APZ42_032932 Protein Z-dependent protease inhibitor, Daphnia magna [A0A0P6DIZ7]

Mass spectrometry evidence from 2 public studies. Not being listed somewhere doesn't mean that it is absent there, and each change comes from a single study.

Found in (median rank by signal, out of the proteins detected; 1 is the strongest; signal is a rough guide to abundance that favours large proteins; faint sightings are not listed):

gut; no. 180 of 5000 (1 study)
whole organism; no. 200 of 2300 (1 study)
whole body; no. 550 of 4400 (1 study)